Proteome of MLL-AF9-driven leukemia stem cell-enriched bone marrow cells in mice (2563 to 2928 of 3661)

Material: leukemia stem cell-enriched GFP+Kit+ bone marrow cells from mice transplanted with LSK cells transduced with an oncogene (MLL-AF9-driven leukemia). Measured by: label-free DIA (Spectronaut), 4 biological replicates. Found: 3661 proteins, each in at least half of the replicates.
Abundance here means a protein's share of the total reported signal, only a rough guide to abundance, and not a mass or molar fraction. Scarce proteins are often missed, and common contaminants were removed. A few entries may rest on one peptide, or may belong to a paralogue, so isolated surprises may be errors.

2563. Erbin (Erbin) [23 ppm]
2564. Ribosome quality control complex subunit NEMF (Nemf) [23 ppm]
2565. Succinate--CoA ligase [GDP-forming] subunit beta, mitochondrial (Suclg2) [23 ppm]
2566. Complement component receptor 1-like protein (Cr1l) [23 ppm]
2567. 5'-3' exonuclease PLD3 (Pld3) [23 ppm]
2568. Synaptojanin-1 (Synj1) [23 ppm]
2569. WW domain-binding protein 2 (Wbp2) [22 ppm]
2570. Ribose-phosphate pyrophosphokinase 2 (Prps2) [22 ppm, found in 3 of 4]
2571. Transcription initiation factor IIB (Gtf2b) [22 ppm]
2572. Serine/threonine-protein kinase B-raf (Braf/Raf1) [22 ppm]
2573. E3 ubiquitin-protein ligase RBBP6 (Rbbp6) [22 ppm]
2574. Interleukin-1 receptor-associated kinase 3 (Irak3) [22 ppm]
2575. Ran-binding protein 9 (Ranbp9) [22 ppm]
2576. Exportin-7 (Xpo7) [22 ppm]
2577. U3 small nucleolar RNA-associated protein 14 homolog A (Utp14a) [22 ppm]
2578. Histone lysine demethylase PHF8 (Phf8) [22 ppm]
2579. ATP-dependent RNA helicase DDX18 (Ddx18) [22 ppm]
2580. Diacylglycerol lipase-beta (Daglb) [22 ppm]
2581. Serine/threonine-protein phosphatase 4 regulatory subunit 1 (Ppp4r1) [22 ppm]
2582. PRA1 family protein 3 (Arl6ip5) [22 ppm]
2583. Phosphatidylinositol-binding clathrin assembly protein (Picalm) [22 ppm]
2584. Inosine-5'-monophosphate dehydrogenase 1 (Impdh1) [22 ppm]
2585. ADP-ribosylation factor-like protein 2 (Arl2) [22 ppm]
2586. Rho GTPase-activating protein 30 (Arhgap30) [22 ppm]
2587. HEAT repeat-containing protein 5B (Heatr5b) [22 ppm]
2588. Guanine nucleotide-binding protein G(I)/G(S)/G(O) subunit gamma-5 (Gng5) [22 ppm, found in 3 of 4]
2589. Coiled-coil domain-containing protein 25 (Ccdc25) [22 ppm]
2590. Epidermal growth factor receptor substrate 15 (Eps15) [22 ppm]
2591. Interferon-induced 35 kDa protein homolog (Ifi35) [22 ppm]
2592. High affinity cationic amino acid transporter 1 (Slc7a1) [22 ppm]
2593. NADH dehydrogenase [ubiquinone] 1 alpha subcomplex subunit 9, mitochondrial (Ndufa9) [22 ppm]
2594. Coiled-coil domain-containing protein 43 (Ccdc43) [22 ppm]
2595. TIMELESS-interacting protein (Tipin) [22 ppm]
2596. Neurolysin, mitochondrial (Nln) [22 ppm]
2597. Sarcoplasmic/endoplasmic reticulum calcium ATPase 1 (Atp2a1) [22 ppm]
2598. G-patch domain and KOW motifs-containing protein (Gpkow) [22 ppm]
2599. Gamma-aminobutyric acid receptor-associated protein-like 2 (Gabarapl2) [22 ppm]
2600. Golgi phosphoprotein 3-like (Golph3l) [22 ppm]
2601. Telomeric repeat-binding factor 2-interacting protein 1 (Terf2ip) [22 ppm]
2602. Casein kinase I isoform delta (Csnk1d) [22 ppm]
2603. Polycomb protein Suz12 (Suz12) [22 ppm]
2604. Glycolipid transfer protein (Gltp) [22 ppm]
2605. Protein arginine N-methyltransferase 5 (Prmt5) [22 ppm]
2606. CD48 antigen (Cd48) [22 ppm]
2607. WD repeat-containing protein 37 (Wdr37) [22 ppm]
2608. Four and a half LIM domains protein 3 (Fhl3) [22 ppm]
2609. Extended synaptotagmin-2 (Esyt2) [21 ppm]
2610. Pyridoxal-dependent decarboxylase domain-containing protein 1 (Pdxdc1) [21 ppm]
2611. Serpin B6 (Serpinb6) [21 ppm]
2612. Golgi phosphoprotein 3 (Golph3) [21 ppm]
2613. Kelch-like ECH-associated protein 1 (Keap1) [21 ppm]
2614. Protein FAM98A (Fam98a) [21 ppm]
2615. Cytoplasmic dynein 1 light intermediate chain 2 (Dync1li2) [21 ppm]
2616. ATP-dependent clpX-like chaperone, mitochondrial (Clpx) [21 ppm]
2617. WD repeat-containing protein 7 (Wdr7) [21 ppm]
2618. Trafficking protein particle complex subunit 5 (Trappc5) [21 ppm]
2619. Nuclear valosin-containing protein-like (Nvl) [21 ppm]
2620. ADP-ribosylation factor GTPase-activating protein 3 (Arfgap3) [21 ppm]
2621. Protein dpy-30 homolog (Dpy30) [21 ppm]
2622. Putative lipid scramblase CLPTM1 (Clptm1) [21 ppm]
2623. Echinoderm microtubule-associated protein-like 4 (Eml4) [21 ppm]
2624. Phosphorylated adapter RNA export protein (Phax) [21 ppm]
2625. Phosphoinositide 3-kinase regulatory subunit 4 (Pik3r4) [21 ppm]
2626. Ankyrin repeat and LEM domain-containing protein 2 (Ankle2) [21 ppm]
2627. E3 ubiquitin-protein ligase HECTD1 (Hectd1) [21 ppm]
2628. Zinc finger CCCH domain-containing protein 15 (Zc3h15) [21 ppm]
2629. Nuclear pore complex protein Nup98-Nup96 (Nup98) [21 ppm]
2630. Trans-Golgi network integral membrane protein 1 (Tgoln1) [21 ppm]
2631. NADH dehydrogenase [ubiquinone] iron-sulfur protein 2, mitochondrial (Ndufs2) [21 ppm]
2632. Importin subunit alpha-8 (Kpna7) [21 ppm]
2633. TYRO protein tyrosine kinase-binding protein (Tyrobp) [21 ppm, found in 3 of 4]
2634. Poly [ADP-ribose] polymerase 1 (Parp1) [21 ppm]
2635. NADH dehydrogenase [ubiquinone] 1 subunit C2 (Ndufc2) [21 ppm]
2636. Methyl-CpG-binding domain protein 1 (Mbd1) [21 ppm]
2637. Pyruvate carboxylase, mitochondrial (Pc) [21 ppm]
2638. F-box only protein 22 (Fbxo22) [21 ppm]
2639. Mitochondrial import inner membrane translocase subunit Tim8 A (Timm8a1) [21 ppm]
2640. Large ribosomal subunit protein uL23m (Mrpl23) [21 ppm]
2641. Zinc finger protein Gfi-1 (Gfi1) [21 ppm]
2642. SCY1-like protein 2 (Scyl2) [21 ppm]
2643. Reticulophagy regulator 2 (Retreg2) [21 ppm]
2644. UPF0449 protein C19orf25 homolog (Q9D7E4) [21 ppm]
2645. Beta-catenin-like protein 1 (Ctnnbl1) [21 ppm]
2646. Heterogeneous nuclear ribonucleoprotein H2 (Hnrnph2) [21 ppm]
2647. Mitochondrial import receptor subunit TOM22 homolog (Tomm22) [21 ppm]
2648. Secretory carrier-associated membrane protein 1 (Scamp1) [21 ppm]
2649. Zinc finger protein 512 (Znf512) [21 ppm]
2650. Zinc finger CCCH domain-containing protein 13 (Zc3h13) [21 ppm]
2651. Ribosome biogenesis regulatory protein homolog (Rrs1) [20 ppm]
2652. Persulfide dioxygenase ETHE1, mitochondrial (Ethe1) [20 ppm]
2653. E3 ubiquitin-protein ligase NEDD4-like (Nedd4l) [20 ppm, found in 2 of 4]
2654. AP-3 complex subunit mu-1 (Ap3m1) [20 ppm]
2655. Cell division cycle-associated protein 7 (Cdca7) [20 ppm, found in 3 of 4]
2656. Phosphatidylinositol 3-kinase catalytic subunit type 3 (Pik3c3) [20 ppm]
2657. SLIT-ROBO Rho GTPase-activating protein 2 (Srgap2) [20 ppm]
2658. NHL repeat-containing protein 2 (Nhlrc2) [20 ppm, found in 2 of 4]
2659. Protein BUD31 homolog (Bud31) [20 ppm, found in 3 of 4]
2660. Serine protease HTRA2, mitochondrial (Htra2) [20 ppm]
2661. PHD finger protein 6 (Phf6) [20 ppm]
2662. ATP-dependent (S)-NAD(P)H-hydrate dehydratase (Naxd) [20 ppm]
2663. Galectin-3 (Lgals3) [20 ppm]
2664. V-type proton ATPase subunit E 1 (Atp6v1e1) [20 ppm]
2665. FYN-binding protein 1 (Fyb1) [20 ppm]
2666. Histone acetyltransferase p300 (Ep300) [20 ppm]
2667. Tetratricopeptide repeat protein 38 (Ttc38) [20 ppm]
2668. N-alpha-acetyltransferase 30 (Naa30) [20 ppm]
2669. Toll-like receptor 13 (Tlr13) [20 ppm]
2670. Methylthioribulose-1-phosphate dehydratase (Apip) [20 ppm]
2671. Cell adhesion molecule CEACAM1 (Ceacam1) [20 ppm]
2672. RNA-binding motif, single-stranded-interacting protein 1 (Rbms1) [20 ppm]
2673. Calcium/calmodulin-dependent protein kinase type II subunit gamma (Camk2g) [20 ppm]
2674. AP-3 complex subunit delta-1 (Ap3d1) [20 ppm]
2675. Actin-related protein 2/3 complex subunit 5-like protein (Arpc5l) [20 ppm]
2676. Tetratricopeptide repeat protein 1 (Ttc1) [20 ppm]
2677. Serine/arginine-rich splicing factor 9 (Srsf9) [20 ppm]
2678. Fibrous sheath-interacting protein 2 (Fsip2) [20 ppm, found in 3 of 4]
2679. RILP-like protein 2 (Rilpl2) [20 ppm]
2680. Transcription factor PU.1 (Spi1) [20 ppm]
2681. Calcineurin subunit B type 1 (Ppp3r1) [20 ppm]
2682. Enhancer of mRNA-decapping protein 3 (Edc3) [20 ppm]
2683. Plasminogen receptor (KT) (Plgrkt) [20 ppm]
2684. Peroxisomal biogenesis factor 19 (Pex19) [20 ppm]
2685. Alpha-endosulfine (Ensa) [20 ppm]
2686. Negative elongation factor A (Nelfa) [20 ppm]
2687. Centromere protein V (Cenpv) [20 ppm]
2688. Serine/threonine-protein kinase A-Raf (Araf) [20 ppm]
2689. Centrin-3 (Cetn3) [20 ppm]
2690. Peptidylprolyl isomerase domain and WD repeat-containing protein 1 (Ppwd1) [20 ppm]
2691. Insulin receptor-related protein (Insrr) [20 ppm]
2692. Macrophage-expressed gene 1 protein (Mpeg1) [20 ppm]
2693. Ester hydrolase C11orf54 homolog (Q91V76) [20 ppm]
2694. NADH dehydrogenase [ubiquinone] iron-sulfur protein 3, mitochondrial (Ndufs3) [20 ppm]
2695. Protein unc-93 homolog B1 (Unc93b1) [20 ppm]
2696. Ubiquitin-like protein ISG15 (Isg15) [19 ppm, found in 2 of 4]
2697. Alpha-galactosidase A (Gla) [19 ppm]
2698. Exosome complex component RRP41 (Exosc4) [19 ppm, found in 3 of 4]
2699. Kinesin-like protein KIF15 (Kif15) [19 ppm]
2700. Parvalbumin alpha (Pvalb) [19 ppm, found in 3 of 4]
2701. Glutamine--fructose-6-phosphate aminotransferase [isomerizing] 1 (Gfpt1) [19 ppm]
2702. E3 ubiquitin-protein ligase DTX3L (Dtx3l) [19 ppm]
2703. Ribonuclease H2 subunit C (Rnaseh2c) [19 ppm]
2704. Survival of motor neuron-related-splicing factor 30 (Smndc1) [19 ppm]
2705. ATP-dependent RNA helicase DHX58 (Dhx58) [19 ppm]
2706. Polyadenylate-binding protein-interacting protein 1 (Paip1) [19 ppm]
2707. Short/branched chain specific acyl-CoA dehydrogenase, mitochondrial (Acadsb) [19 ppm]
2708. Tyrosine-protein phosphatase non-receptor type 2 (Ptpn2) [19 ppm]
2709. Unconventional myosin-X (Myo10) [19 ppm, found in 3 of 4]
2710. Lipid scramblase CLPTM1L (Clptm1l) [19 ppm]
2711. Transmembrane protease serine 5 (Tmprss5) [19 ppm]
2712. NADH dehydrogenase [ubiquinone] 1 alpha subcomplex subunit 6 (Ndufa6) [19 ppm]
2713. Leukocyte antigen CD37 (Cd37) [19 ppm, found in 3 of 4]
2714. Ras-related GTP-binding protein C (Rragc) [19 ppm]
2715. Dual E2 ubiquitin-conjugating enzyme/E3 ubiquitin-protein ligase BIRC6 (Birc6) [19 ppm]
2716. Nuclear factor NF-kappa-B p105 subunit (Nfkb1) [19 ppm]
2717. SUZ RNA-binding domain-containing (Szrd1) [19 ppm, found in 3 of 4]
2718. Ras-related protein Rab-43 (Rab43) [19 ppm]
2719. Peptidyl-prolyl cis-trans isomerase E (Ppie) [19 ppm, found in 3 of 4]
2720. CLIP-associating protein 1 (Clasp1) [19 ppm]
2721. PDZ and LIM domain protein 5 (Pdlim5) [19 ppm]
2722. Disintegrin and metalloproteinase domain-containing protein 10 (Adam10) [19 ppm]
2723. Pre-mRNA-splicing regulator WTAP (Wtap) [19 ppm]
2724. Kinectin (Ktn1) [19 ppm]
2725. Acylglycerol kinase, mitochondrial (Agk) [19 ppm]
2726. Cyclin-T1 (Ccnt1) [19 ppm]
2727. Elongation factor-like GTPase 1 (Efl1) [19 ppm]
2728. Glutamate--cysteine ligase catalytic subunit (Gclc) [19 ppm]
2729. Ubiquitin carboxyl-terminal hydrolase MINDY-1 (Mindy1) [19 ppm]
2730. Ribosome production factor 2 homolog (Rpf2) [19 ppm]
2731. CXXC motif containing zinc binding protein (Czib) [19 ppm]
2732. Uncharacterized protein FLJ45252 homolog (Q6PIU9) [19 ppm]
2733. Homeobox protein Hox-A10 (Hoxa10) [19 ppm]
2734. Serine/threonine-protein phosphatase 2A 56 kDa regulatory subunit gamma isoform (Ppp2r5c) [19 ppm]
2735. Serine palmitoyltransferase 2 (Sptlc2) [19 ppm]
2736. Glucocorticoid modulatory element-binding protein 1 (Gmeb1) [19 ppm]
2737. DNA-directed RNA polymerases I and III subunit RPAC2 (Polr1d) [19 ppm]
2738. Exosome complex exonuclease RRP44 (Dis3) [19 ppm]
2739. Engulfment and cell motility protein 2 (Elmo2) [19 ppm]
2740. NEDD8-activating enzyme E1 catalytic subunit (Uba3) [19 ppm, found in 3 of 4]
2741. Acid ceramidase (Asah1) [19 ppm]
2742. Tyrosine-protein kinase Fgr (Fgr) [19 ppm]
2743. Influenza virus NS1A-binding protein homolog (Ivns1abp) [19 ppm]
2744. Arf-GAP with SH3 domain, ANK repeat and PH domain-containing protein 1 (Asap1) [19 ppm]
2745. Zinc phosphodiesterase ELAC protein 2 (Elac2) [19 ppm]
2746. NudC domain-containing protein 1 (Nudcd1) [19 ppm, found in 3 of 4]
2747. BAG family molecular chaperone regulator 1 (Bag1) [19 ppm]
2748. N-acetylgalactosamine kinase (Galk2) [19 ppm]
2749. AMP deaminase 3 (Ampd3) [19 ppm]
2750. Monocarboxylate transporter 4 (Slc16a3) [19 ppm]
2751. Fibronectin (Fn1) [19 ppm]
2752. Armadillo repeat-containing protein 8 (Armc8) [19 ppm]
2753. Prenylcysteine oxidase 1 (Pcyox1) [19 ppm]
2754. Beta-parvin (Parvb) [19 ppm, found in 3 of 4]
2755. C-Jun-amino-terminal kinase-interacting protein 4 (Spag9) [19 ppm]
2756. Dynein light chain Tctex-type 1 (Dynlt1) [19 ppm]
2757. CTD small phosphatase-like protein 2 (Ctdspl2) [19 ppm]
2758. Junction plakoglobin (Jup) [19 ppm]
2759. 3'-5' exoribonuclease 1 (Eri1) [19 ppm]
2760. Signal transducing adapter molecule 2 (Stam2) [19 ppm]
2761. GrpE protein homolog 1, mitochondrial (Grpel1) [19 ppm]
2762. Latexin (Lxn) [19 ppm]
2763. Protein jagunal homolog 1 (Jagn1) [19 ppm]
2764. Parathymosin (Ptms) [19 ppm]
2765. Membrane-associated progesterone receptor component 2 (Pgrmc2) [18 ppm]
2766. Secernin-2 (Scrn2) [18 ppm]
2767. Heme oxygenase 1 (Hmox1) [18 ppm]
2768. E3 ubiquitin-protein ligase TRIM33 (Trim33) [18 ppm]
2769. Chromodomain-helicase-DNA-binding protein 1 (Chd1) [18 ppm]
2770. Sarcolemmal membrane-associated protein (Slmap) [18 ppm]
2771. Cullin-4B (Cul4b) [18 ppm]
2772. GPI-anchor transamidase (Pigk) [18 ppm, found in 3 of 4]
2773. Centrosome-associated protein CEP250 (Cep250) [18 ppm]
2774. WD repeat-containing protein 18 (Wdr18) [18 ppm]
2775. Pericentriolar material 1 protein (Pcm1) [18 ppm]
2776. NADH dehydrogenase [ubiquinone] iron-sulfur protein 4, mitochondrial (Ndufs4) [18 ppm]
2777. Mitochondrial import inner membrane translocase subunit Tim23 (Timm23) [18 ppm, found in 3 of 4]
2778. ATP-dependent zinc metalloprotease YME1L1 (Yme1l1) [18 ppm]
2779. Disks large homolog 1 (Dlg1) [18 ppm]
2780. Neuroplastin (Nptn) [18 ppm]
2781. DNA excision repair protein ERCC-6-like (Ercc6l) [18 ppm]
2782. Protein JTB (Jtb) [18 ppm]
2783. NADH dehydrogenase [ubiquinone] 1 beta subcomplex subunit 7 (Ndufb7) [18 ppm]
2784. H-2 class I histocompatibility antigen, K-B alpha chain (H2-K1) [18 ppm]
2785. Gephyrin (Gphn) [18 ppm]
2786. COMM domain-containing protein 7 (Commd7) [18 ppm]
2787. Mitotic spindle assembly checkpoint protein MAD1 (Mad1l1) [18 ppm]
2788. Integrator complex subunit 12 (Ints12) [18 ppm]
2789. Chloride intracellular channel protein 4 (Clic4) [18 ppm]
2790. Thioredoxin reductase 2, mitochondrial (Txnrd2) [18 ppm]
2791. SH2/SH3 adapter protein Nck1 (Nck1) [18 ppm]
2792. RNA-binding protein 26 (Rbm26) [18 ppm]
2793. Protein YIF1B (Yif1b) [18 ppm]
2794. SAP30-binding protein (Sap30bp) [18 ppm, found in 3 of 4]
2795. Adrenodoxin, mitochondrial (Fdx1) [18 ppm]
2796. Transcription factor Sp3 (Sp3) [18 ppm]
2797. WD repeat-containing protein 26 (Wdr26) [18 ppm]
2798. Sepiapterin reductase (Spr) [18 ppm]
2799. Ribosomal biogenesis protein LAS1L (Las1l) [18 ppm]
2800. FAS-associated death domain protein (Fadd) [18 ppm]
2801. N-acylglucosamine 2-epimerase (Renbp) [18 ppm]
2802. Trinucleotide repeat-containing gene 18 protein (Tnrc18) [18 ppm, found in 3 of 4]
2803. COP9 signalosome complex subunit 7a (Cops7a) [18 ppm]
2804. RRP15-like protein (Rrp15) [18 ppm]
2805. Glycogen synthase kinase-3 beta (Gsk3b) [18 ppm]
2806. Translocating chain-associated membrane protein 1 (Tram1) [18 ppm]
2807. Protein FAM136A (Fam136a) [18 ppm]
2808. GRIP and coiled-coil domain-containing protein 2 (Gcc2) [18 ppm]
2809. Protein HIDE1 (Hide1) [18 ppm]
2810. Cullin-5 (Cul5) [17 ppm]
2811. Syntaxin-4 (Stx4) [17 ppm]
2812. Exocyst complex component 1 (Exoc1) [17 ppm]
2813. Structural maintenance of chromosomes protein 5 (Smc5) [17 ppm, found in 3 of 4]
2814. Thiosulfate sulfurtransferase (Tst) [17 ppm]
2815. Protein MEMO1 (Memo1) [17 ppm]
2816. Cytosolic 5'-nucleotidase 3A (Nt5c3a) [17 ppm]
2817. Serine protease FAM111A (Fam111a) [17 ppm]
2818. Cysteine and glycine-rich protein 2 (Csrp2) [17 ppm]
2819. Serine/threonine-protein kinase TBK1 (Tbk1) [17 ppm, found in 3 of 4]
2820. Cytosolic Fe-S cluster assembly factor NUBP1 (Nubp1) [17 ppm]
2821. Activator of 90 kDa heat shock protein ATPase homolog 2 (Ahsa2) [17 ppm]
2822. N-myc-interactor (Nmi) [17 ppm]
2823. X-ray repair cross-complementing protein 6 (Xrcc6) [17 ppm]
2824. ER membrane protein complex subunit 4 (Emc4) [17 ppm, found in 3 of 4]
2825. Zinc finger ZZ-type and EF-hand domain-containing protein 1 (Zzef1) [17 ppm, found in 3 of 4]
2826. Lysophosphatidylserine lipase ABHD12 (Abhd12) [17 ppm]
2827. AP-1 complex subunit sigma-2 (Ap1s2) [17 ppm]
2828. Paraspeckle component 1 (Pspc1) [17 ppm]
2829. Ubiquitin carboxyl-terminal hydrolase MINDY-2 (Mindy2) [17 ppm, found in 3 of 4]
2830. Protein wntless homolog (Wls) [17 ppm, found in 3 of 4]
2831. Brain acid soluble protein 1 (Basp1) [17 ppm]
2832. DNA replication complex GINS protein PSF1 (Gins1) [17 ppm]
2833. DCC-interacting protein 13-alpha (Appl1) [17 ppm]
2834. Small ribosomal subunit protein bS21m (Mrps21) [17 ppm]
2835. Protein canopy homolog 4 (Cnpy4) [17 ppm, found in 3 of 4]
2836. RNA polymerase-associated protein LEO1 (Leo1) [17 ppm]
2837. Membrane progestin receptor alpha (Paqr7) [17 ppm]
2838. Pigment epithelium-derived factor (Serpinf1) [17 ppm, found in 3 of 4]
2839. Swi5-dependent recombination DNA repair protein 1 homolog (Sfr1) [17 ppm]
2840. Transcription factor EB (Tfeb) [17 ppm, found in 3 of 4]
2841. Integrin alpha-L (Itgal) [17 ppm]
2842. Cyclin-dependent kinase 11B (Cdk11b) [17 ppm]
2843. EARP and GARP complex-interacting protein 1 (Eipr1) [17 ppm]
2844. Dynamin-1-like protein (Dnm1l) [17 ppm]
2845. RNA polymerase II-associated protein 3 (Rpap3) [17 ppm]
2846. NADH dehydrogenase [ubiquinone] 1 beta subcomplex subunit 2, mitochondrial (Ndufb2) [17 ppm, found in 3 of 4]
2847. Oligosaccharyltransferase complex subunit OSTC (Ostc) [17 ppm, found in 3 of 4]
2848. Protein YIPF5 (Yipf5) [17 ppm]
2849. Cysteine protease ATG4B (Atg4b) [17 ppm]
2850. General transcription factor IIE subunit 1 (Gtf2e1) [17 ppm]
2851. Signal transducing adapter molecule 1 (Stam) [17 ppm]
2852. Cell surface hyaluronidase (Cemip2) [17 ppm, found in 3 of 4]
2853. Receptor expression-enhancing protein 3 (Reep3) [17 ppm, found in 3 of 4]
2854. Transmembrane protein 256 (Tmem256) [17 ppm, found in 3 of 4]
2855. CLIP-associating protein 2 (Clasp2) [17 ppm]
2856. Surfeit locus protein 6 (Surf6) [16 ppm]
2857. Polyunsaturated fatty acid lipoxygenase ALOX15 (Alox15) [16 ppm, found in 3 of 4]
2858. Uridine-cytidine kinase 2 (Uck2) [16 ppm]
2859. Serine/threonine-protein phosphatase 2A 56 kDa regulatory subunit epsilon isoform (Ppp2r5e) [16 ppm]
2860. Histone RNA hairpin-binding protein (Slbp) [16 ppm]
2861. Serine beta-lactamase-like protein LACTB, mitochondrial (Lactb) [16 ppm]
2862. Kelch domain-containing protein 4 (Klhdc4) [16 ppm]
2863. Microtubule-actin cross-linking factor 1, isoforms 1/2/3/4 (Macf1) [16 ppm]
2864. Regulator of G-protein signaling 14 (Rgs14) [16 ppm]
2865. Dihydroxyacetone phosphate acyltransferase (Gnpat) [16 ppm, found in 3 of 4]
2866. COP9 signalosome complex subunit 7b (Cops7b) [16 ppm]
2867. Vacuole membrane protein 1 (Vmp1) [16 ppm]
2868. Mitochondrial import inner membrane translocase subunit TIM16 (Pam16) [16 ppm]
2869. 3'(2'),5'-bisphosphate nucleotidase 1 (Bpnt1) [16 ppm]
2870. Polypeptide N-acetylgalactosaminyltransferase 1 (Galnt1) [16 ppm]
2871. Mediator of RNA polymerase II transcription subunit 21 (Med21) [16 ppm]
2872. PDZ and LIM domain protein 1 (Pdlim1) [16 ppm]
2873. COP9 signalosome complex subunit 6 (Cops6) [16 ppm]
2874. Protein strawberry notch homolog 1 (Sbno1) [16 ppm]
2875. Glucocorticoid receptor (Nr3c1) [16 ppm]
2876. U3 small nucleolar RNA-associated protein 15 homolog (Utp15) [16 ppm]
2877. Zinc finger E-box-binding homeobox 2 (Zeb2) [16 ppm]
2878. 6-phosphofructo-2-kinase/fructose-2,6-bisphosphatase 4 (Pfkfb4) [16 ppm]
2879. Large ribosomal subunit protein mL65 (Mrps30) [16 ppm, found in 3 of 4]
2880. FERM domain-containing protein 8 (Frmd8) [16 ppm]
2881. Vacuolar protein sorting-associated protein 18 homolog (Vps18) [16 ppm]
2882. ATP synthase F(0) complex subunit j, mitochondrial (Atp5mj) [16 ppm]
2883. Centrosomal protein of 55 kDa (Cep55) [16 ppm]
2884. Golgi integral membrane protein 4 (Golim4) [16 ppm]
2885. DDB1- and CUL4-associated factor 7 (Dcaf7) [16 ppm]
2886. 28S rRNA (uridine-N(3))-methyltransferase (Spout1) [16 ppm]
2887. Uroporphyrinogen decarboxylase (Urod) [16 ppm]
2888. RNA-binding protein FXR1 (Fxr1) [16 ppm]
2889. Interferon-induced very large GTPase 1 (Gvin1) [16 ppm]
2890. CCAAT/enhancer-binding protein alpha (Cebpa) [16 ppm]
2891. Calcium uptake protein 2, mitochondrial (Micu2) [16 ppm]
2892. CCA tRNA nucleotidyltransferase 1, mitochondrial (Trnt1) [16 ppm]
2893. Histone-lysine N-methyltransferase SUV39H1 (Suv39h1) [16 ppm]
2894. Conserved oligomeric Golgi complex subunit 7 (Cog7) [16 ppm]
2895. E3 ubiquitin-protein ligase UBR4 (Ubr4) [16 ppm]
2896. Rabankyrin-5 (Ankfy1) [16 ppm]
2897. Transducin beta-like protein 2 (Tbl2) [16 ppm]
2898. Large ribosomal subunit protein mL64 (Gadd45gip1) [16 ppm]
2899. Stromal cell-derived factor 2-like protein 1 (Sdf2l1) [16 ppm]
2900. Acetyl-CoA carboxylase 1 (Acaca) [16 ppm]
2901. Inhibitor of growth protein 3 (Ing3) [16 ppm]
2902. Protein OS-9 (Os9) [16 ppm]
2903. NAD-dependent protein deacetylase sirtuin-1 (Sirt1) [16 ppm]
2904. Retinoblastoma-like protein 1 (Rbl1) [16 ppm]
2905. NF-kappa-B essential modulator (Ikbkg) [16 ppm]
2906. Vacuolar protein sorting-associated protein 28 homolog (Vps28) [15 ppm, found in 3 of 4]
2907. Tumor necrosis factor alpha-induced protein 8-like protein 2 (Tnfaip8l2) [15 ppm]
2908. U4/U6.U5 small nuclear ribonucleoprotein 27 kDa protein (Snrnp27) [15 ppm]
2909. Cytoplasmic 60S subunit biogenesis factor ZNF622 (Znf622) [15 ppm]
2910. G protein-coupled receptor kinase 6 (Grk6) [15 ppm]
2911. Cystatin-B (Cstb) [15 ppm]
2912. Nestin (Nes) [15 ppm]
2913. Protein C10 (Grcc10) [15 ppm]
2914. Cytohesin-4 (Cyth4) [15 ppm]
2915. Actin-histidine N-methyltransferase (Setd3) [15 ppm]
2916. Poly(A) polymerase alpha (Papola) [15 ppm]
2917. Docking protein 1 (Dok1) [15 ppm]
2918. Medium-chain acyl-CoA ligase ACSF2, mitochondrial (Acsf2) [15 ppm]
2919. Lipid droplet-regulating VLDL assembly factor AUP1 (Aup1) [15 ppm, found in 3 of 4]
2920. Nuclear pore complex protein Nup54 (Nup54) [15 ppm]
2921. Lymphocyte-specific helicase (Hells) [15 ppm]
2922. Arf-GAP with Rho-GAP domain, ANK repeat and PH domain-containing protein 1 (Arap1) [15 ppm]
2923. Metal transporter CNNM3 (Cnnm3) [15 ppm]
2924. Kinesin-like protein KIF20A (Kif20a) [15 ppm]
2925. Phosducin-like protein 3 (Pdcl3) [15 ppm]
2926. Docking protein 2 (Dok2) [15 ppm]
2927. Charged multivesicular body protein 5 (Chmp5) [15 ppm]
2928. Protein NipSnap homolog 2 (Nipsnap2) [15 ppm]